Title: Equus caballus SGCA, sarcoglycan, alpha (50kDa dystrophin-associated glycoprotein) [ENSECAP00000009352]

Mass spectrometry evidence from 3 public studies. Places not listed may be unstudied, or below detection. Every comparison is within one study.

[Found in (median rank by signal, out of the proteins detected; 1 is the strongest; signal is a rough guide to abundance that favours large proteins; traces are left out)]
- right ventricle  rank 710 of 4600 (1 study)
- left ventricle  rank 1200 of 3600 (2 studies, 620 to 1800)
- right atrium  rank 1400 of 3900 (2 studies, 760 to 2000)
- left atrium  rank 1300 of 3100 (3 studies, 720 to 2100)